# Uncharacterized protein (CTHT_0032500), Chaetomium thermophilum

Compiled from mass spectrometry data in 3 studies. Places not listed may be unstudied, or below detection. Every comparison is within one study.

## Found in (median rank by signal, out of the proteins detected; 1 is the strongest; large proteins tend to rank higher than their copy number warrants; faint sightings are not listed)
- cultured cells | #840 of 5000 (1 study)
- mycelium | #790 of 3700 (1 study)

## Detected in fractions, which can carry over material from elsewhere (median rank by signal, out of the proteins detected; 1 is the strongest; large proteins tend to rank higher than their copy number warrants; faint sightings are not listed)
- cultured cells, high-molecular-weight SEC fractions | #390 of 3000 (1 study)